Title: chiA (Probable bifunctional chitinase/lysozyme), Escherichia coli

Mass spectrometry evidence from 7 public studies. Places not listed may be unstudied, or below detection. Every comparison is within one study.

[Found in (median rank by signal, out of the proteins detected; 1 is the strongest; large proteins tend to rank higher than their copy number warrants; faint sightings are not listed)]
cultured cells (Escherichia coli with Escherichia virus T7): rank 1500 of 2700 (1 study)
cultured cells: rank 1500 of 2400 (4 studies, 1400 to 1600)

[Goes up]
norvaline added vs no addition, editing-deficient IleRS [Escherichia coli K-12 cells]: 1.9x (n=4)
5x rnpA49 amplification vs rnpA49 parent, both at 40 C [Escherichia coli K-12 MG1655 cultures]: 1.3x (n=2)